RPP40 Ribonuclease P protein subunit p40, Homo sapiens (entries 1 to 180 of 361)

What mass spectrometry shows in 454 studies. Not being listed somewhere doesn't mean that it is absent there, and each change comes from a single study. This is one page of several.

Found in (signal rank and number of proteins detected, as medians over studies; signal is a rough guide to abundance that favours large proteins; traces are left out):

- HMC3 cells — #1500 of 8200 (1 study)
- NCI-H1975 cells — #2000 of 7900 (1 study)
- SCaBER cells — #1800 of 5400 (1 study)
- lymphoma cell lines — #2400 of 9100 (1 study)
- BLM cells — #2300 of 7700 (1 study)
- U-87 MG cells — #2300 of 7400 (3 studies, 1500 to 3200)
- SK-MEL-147 cells — #2400 of 8000 (1 study)
- RCC4 cells — #2200 of 6300 (1 study)
- OV81.2 cells — #2400 of 7200 (1 study)
- LNCaP cells — #2300 of 6400 (4 studies, 1900 to 2800)
- A549 cells (Homo sapiens with Severe acute respiratory syndrome coronavirus 2) — #2200 of 6000 (2 studies, 1900 to 2500)
- patient-derived tumoroids — #2400 of 6600 (1 study)
- AGS cells — #2100 of 5300 (3 studies, 2100 to 2600)
- ovarian tumor — #2700 of 8900 (1 study)
- LNCaP AI cells — #2400 of 6700 (1 study)
- HT-1080 cells — #2600 of 8200 (3 studies, 1700 to 3800)
- A549 cells (Homo sapiens with Human adenovirus C serotype 5) — #2200 of 5600 (1 study)
- UT-7 cells — #2300 of 5900 (1 study)
- iPSC-derived endothelial cells — #2500 of 6700 (1 study)
- induced pluripotent stem cells — #2600 of 7700 (13 studies, middle half 2300 to 3700)
- hCMEC/D3 cells — #2200 of 5500 (2 studies, 580 to 3900)
- LS180 cells — #3200 of 11000 (1 study)
- iPSC-derived neurons — #2600 of 7400 (4 studies, 740 to 4200)
- Ishikawa cells — #2200 of 5400 (2 studies, 1900 to 2600)
- NCI-H660 cells — #3000 of 9500 (1 study)
- AMO-1 cells — #2200 of 5300 (1 study)
- SK-MEL-2 cells — #2800 of 8000 (1 study)
- OECM-1 cells — #2600 of 6700 (1 study)
- Hs 578T cells — #2300 of 5500 (1 study)
- iPSC-derived macrophages — #3000 of 9100 (1 study)
- MCF7 cells — #2600 of 6400 (13 studies, middle half 2000 to 3300)
- organotypic epidermis — #2600 of 6700 (1 study)
- QBI-293 cells — #2700 of 7000 (1 study)
- A549 cells (Homo sapiens with Simian adenovirus Y25 with Severe acute respiratory syndrome coronavirus 2) — #2600 of 6400 (1 study)
- NCI-H2030 cells — #2600 of 6500 (2 studies, 2400 to 2800)
- iPS cells — #2200 of 4300 (3 studies, 2100 to 4400)
- NCI-H292 cells — #2500 of 6000 (1 study)
- OVCAR-8 cells — #2600 of 6000 (1 study)
- A673 cells — #2700 of 6300 (1 study)
- Jurkat cells — #2800 of 6700 (10 studies, middle half 2400 to 3300)
- MelJuSo cells — #2800 of 6700 (1 study)
- PSN1 cells — #3200 of 8900 (1 study)
- colon cancer cells — #2700 of 6100 (1 study)
- SW480 cells — #3100 of 8200 (4 studies, 2300 to 4700)
- MDA-MB-468 cells — #3200 of 8800 (2 studies, 2400 to 4000)
- Merkel cell carcinoma xenograft tumor (Homo sapiens with Mus musculus) — #3500 of 11000 (1 study)
- MOLM-13 cells — #2600 of 5800 (3 studies, 2300 to 3200)
- U2OS cells — #2800 of 6700 (10 studies, middle half 2300 to 3300)
- Huh7 xenograft tumor (Homo sapiens with Mus musculus) — #2300 of 4400 (1 study)
- soleus muscle — #2600 of 5800 (1 study)
- AsPC-1 cells — #2500 of 5300 (2 studies, 2500 to 2600)
- cancer-associated fibroblasts — #2800 of 6400 (1 study)
- Panc-1 cells — #2900 of 6600 (5 studies, 2400 to 5100)
- KG-1 cells — #2800 of 6000 (1 study)
- WaGa cells (Homo sapiens with Merkel cell polyomavirus) — #2300 of 4200 (1 study)
- 1321N1 cells — #3700 of 11000 (1 study)
- gastric cancer cell lines — #3100 of 7500 (1 study)
- MV4-11 cells — #3200 of 7700 (2 studies, 3000 to 3300)
- H1792 cells — #1900 of 2900 (1 study)
- IMR-90 cells — #3100 of 7500 (1 study)
- prostate tumor orthograft (Homo sapiens with Mus musculus) — #2000 of 3000 (1 study)
- osteosarcoma cells — #3100 of 7100 (1 study)
- umbilical vein endothelial cells — #2800 of 5900 (2 studies, 2400 to 3200)
- 293T cells — #2700 of 5400 (2 studies, 2100 to 3200)
- SW620 cells — #3300 of 7900 (1 study)
- GP2d cells — #2900 of 6200 (1 study)
- glioblastoma cells — #3500 of 8700 (2 studies, 3400 to 3600)
- UM-UC-3 cells — #2400 of 4100 (2 studies, 1800 to 3000)
- 293T cells (Homo sapiens with Severe acute respiratory syndrome coronavirus 2) — #3200 of 7600 (1 study)
- HEK293T cells (Homo sapiens with Severe acute respiratory syndrome coronavirus 2) — #2700 of 5200 (1 study)
- Caco-2 cells — #3100 of 7100 (2 studies, 1400 to 4800)
- SNU-423 cells — #3000 of 6600 (1 study)
- cultured cancer cells — #3400 of 8300 (1 study)
- K562 cells — #3100 of 6900 (17 studies, middle half 2200 to 3900)
- A2780 cells — #3300 of 7600 (2 studies, 2100 to 4400)
- differentiated neural progenitor cells — #2900 of 5900 (1 study)
- LPS141 cells — #3400 of 8200 (1 study)
- pancreatic stellate cells — #2500 of 4200 (1 study)
- imBMEP-A cells — #2200 of 3500 (1 study)
- Flp-In 293 cells — #3300 of 7700 (1 study)
- EOL-1 cells — #2900 of 5900 (1 study)
- colorectal cancer organoids — #3000 of 6400 (1 study)
- MM.1S cells — #3200 of 6800 (5 studies, 2800 to 4100)
- Kasumi-1 cells — #3000 of 5900 (1 study)
- mammary xenograft tumor (Homo sapiens with Mus musculus) — #3500 of 8100 (1 study)
- GAMG cells — #3200 of 7000 (2 studies, 2800 to 3700)
- LM2 cells — #3300 of 7400 (1 study)
- A431 cells — #3000 of 6200 (2 studies, 2900 to 3200)
- HEK293T cells — #3000 of 6000 (30 studies, middle half 2500 to 3800)
- mammary epithelial and breast cancer cell lines — #2600 of 4300 (1 study)
- MRC-5 cells — #2300 of 3500 (1 study)
- fibroblasts (Homo sapiens with Murine respirovirus) — #3400 of 7300 (1 study)
- RS4;11 cells — #3000 of 5800 (1 study)
- NB1 cells — #3600 of 8300 (2 studies, 3300 to 3900)
- MEG-01 cells — #3400 of 7300 (2 studies, 3200 to 3500)
- RKO cells — #3400 of 7300 (3 studies, 1300 to 4500)
- A549 cells — #3200 of 6500 (21 studies, middle half 2400 to 3900)
- mobilized peripheral blood CD34+ cells — #3600 of 8300 (1 study)
- OMM2.3 cells — #2300 of 3300 (1 study)
- T-ALL cells — #3400 of 7500 (1 study)
- MM6 cells — #3100 of 5900 (1 study)
- SW1463 cells — #3700 of 8600 (1 study)
- cardiac organoids — #3300 of 6600 (1 study)
- endometrium — #2500 of 4000 (1 study)
- AML cells — #3100 of 5800 (2 studies, 2400 to 3700)
- naive pluripotent stem cells — #2600 of 4300 (1 study)
- LS1034 cells — #3600 of 7900 (1 study)
- NB4 cells — #3100 of 6000 (1 study)
- DAOY cells — #3100 of 5900 (2 studies, 2600 to 3600)
- fibroblasts (Homo sapiens with human cytomegalovirus) — #3300 of 6600 (1 study)
- KYSE-270 cells — #3700 of 8300 (1 study)
- coronary artery smooth muscle cells — #2600 of 4000 (1 study)
- H1299 cells — #3500 of 7300 (3 studies, 2800 to 4200)
- HCT116 cells — #3300 of 6700 (19 studies, middle half 2800 to 3600)
- neural progenitor cells — #2900 of 4900 (2 studies, 1400 to 4300)
- HEK293 cells — #3500 of 7400 (22 studies, middle half 3100 to 4300)
- KG-1a cells — #3200 of 6000 (1 study)
- OV231 cells — #3500 of 7200 (1 study)
- cultured breast cell line — #3400 of 6900 (1 study)
- bladder cancer cell lines — #2900 of 4900 (1 study)
- JeKo-1 cells — #3100 of 5500 (1 study)
- 1BR3-hTERT cells — #3500 of 7400 (1 study)
- A549 cells (Homo sapiens with Influenza B virus) — #3000 of 5300 (1 study)
- trophectoderm-like cells — #3800 of 8600 (1 study)
- embryonic stem cells — #3500 of 7200 (5 studies, 2100 to 4600)
- HLE-B3 cells — #2800 of 4600 (1 study)
- U-937 cells — #3400 of 6400 (3 studies, 2900 to 3700)
- U1 cells (Homo sapiens with Human immunodeficiency virus 1) — #3400 of 6400 (1 study)
- LP-1 cells — #3800 of 8100 (1 study)
- OVCAR-3 cells — #3900 of 8700 (2 studies, 3600 to 4300)
- hTERT RPE-1 cells — #3700 of 7800 (2 studies, 2900 to 4600)
- DU145 cells — #3300 of 6200 (2 studies, 2500 to 4200)
- foreskin fibroblasts — #4000 of 9000 (1 study)
- LM3 cells — #3100 of 5300 (1 study)
- dermal fibroblasts — #3600 of 7200 (2 studies, 3400 to 3800)
- T cells — #2700 of 4000 (1 study)
- HCCLM3 cells — #3300 of 5800 (1 study)
- HFFF-TERT fibroblasts (Homo sapiens with Human betaherpesvirus 5) — #3600 of 7000 (2 studies, 3300 to 3800)
- colon organoids — #3700 of 7500 (1 study)
- T24 cells — #3800 of 7700 (2 studies, 3200 to 4400)
- MIA PaCa-2 cells — #3400 of 6100 (7 studies, 3000 to 4600)
- HaCaT cells — #4000 of 8400 (3 studies, 3700 to 5300)
- intestinal epithelial cell monolayers — #3200 of 5500 (1 study)
- Huh7 cells (Homo sapiens with Severe acute respiratory syndrome coronavirus 2) — #3800 of 7600 (1 study)
- peripheral blood leukemia cells — #3300 of 5600 (3 studies, 1900 to 3800)
- head and neck squamous cell carcinoma tumor — #4200 of 9200 (1 study)
- PC-3 cells — #3500 of 6600 (8 studies, middle half 2800 to 3900)
- MDA-MB-231 cells — #3400 of 6200 (11 studies, middle half 2500 to 4400)
- DLD-1 cells — #4100 of 8900 (3 studies, 3700 to 4300)
- leukemic stem/progenitor cells — #3900 of 7800 (1 study)
- HepG2 cells — #3900 of 7800 (11 studies, middle half 3300 to 4300)
- cancer cell lines — #3600 of 6600 (1 study)
- COR-L24 cells — #4100 of 8500 (1 study)
- brain endothelial cells — #4100 of 8500 (1 study)
- SW1990 cells — #3700 of 7000 (1 study)
- skin tumor — #3600 of 6500 (1 study)
- A549-hACE2 cells (Homo sapiens with Severe acute respiratory syndrome coronavirus 2) — #3600 of 6700 (1 study)
- HPNE cells — #3100 of 4900 (1 study)
- iPSC-derived astrocytes — #3700 of 6900 (2 studies, 2600 to 4900)
- ME-1 cells — #3400 of 5800 (1 study)
- kidney endothelial cells — #4100 of 8500 (1 study)
- OPM-2 cells — #4100 of 8100 (1 study)
- A549-hACE2 cells — #3700 of 6700 (1 study)
- HepAD38 cells — #3000 of 4400 (1 study)
- Huh7 cells — #4000 of 7900 (6 studies, 2500 to 6200)
- NALM-6 cells — #4100 of 8100 (1 study)
- THP-1 cells — #3600 of 6100 (7 studies, 1500 to 4700)
- glioma stem cells — #4200 of 8500 (2 studies, 4100 to 4300)
- pancreatic islets — #3100 of 4700 (1 study)
- OCI-AML5 cells — #3500 of 5900 (1 study)
- THP-1 macrophages (Homo sapiens with Vaccinia virus) — #3900 of 7200 (1 study)
- SU.86.86 cells — #4100 of 7900 (1 study)
- HEL92.1.7 cells — #3500 of 5800 (1 study)
- OCI-Ly1 cells — #4100 of 7900 (1 study)
- fibroblasts — #4000 of 7500 (2 studies, 3500 to 4500)
- aortic endothelial cells — #4300 of 8600 (1 study)
- SUM159PT cells — #3400 of 5500 (3 studies, 3300 to 3900)
- giant cell tumor of bone cells — #3900 of 7000 (1 study)
- OE33 cells — #3400 of 5500 (1 study)
- THP-1 cells (Homo sapiens with Semliki Forest virus) — #3300 of 4900 (1 study)